PA 40:0

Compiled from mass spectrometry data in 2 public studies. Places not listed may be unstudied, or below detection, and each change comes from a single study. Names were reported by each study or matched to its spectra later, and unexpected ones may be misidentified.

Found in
RAW264.7 cells (Mus musculus): 1 study
Neuro2A cells (Mus musculus): 1 study

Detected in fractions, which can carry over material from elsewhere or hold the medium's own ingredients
RAW264.7 cells, plasma membrane (Mus musculus): 1 study

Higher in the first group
TMEM120A expression vs mock vector [mouse Neuro2A Piezo1-knockout cells transiently transfected with a plasmid]: 3.6-fold (n=3)